== Gallus gallus Kinetochore protein Nuf2 (NUF2) ==

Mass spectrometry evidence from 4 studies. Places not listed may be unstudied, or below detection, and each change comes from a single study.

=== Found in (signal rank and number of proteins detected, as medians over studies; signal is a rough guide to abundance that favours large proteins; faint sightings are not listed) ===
- DT40 cells | rank 1300 of 5100 (2 studies, 630 to 1900)
- midbrain | rank 2600 of 5800 (1 study)
- DF-1 cells (Gallus gallus with Infectious bursal disease virus) | rank 1900 of 2900 (1 study)

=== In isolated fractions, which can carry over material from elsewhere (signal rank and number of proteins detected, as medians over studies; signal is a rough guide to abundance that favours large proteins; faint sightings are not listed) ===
- DT40 cells, chromatin | rank 1200 of 4200 (1 study)

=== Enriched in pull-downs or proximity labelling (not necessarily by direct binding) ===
- anti-GFP pull-down of PCM1-GFP vs IgG control pull-down, in pull-downs of centriolar satellites from sucrose gradient fractions of chicken DT40 cells expressing PCM1-GFP: quantified only in anti-GFP PCM1 (n=5)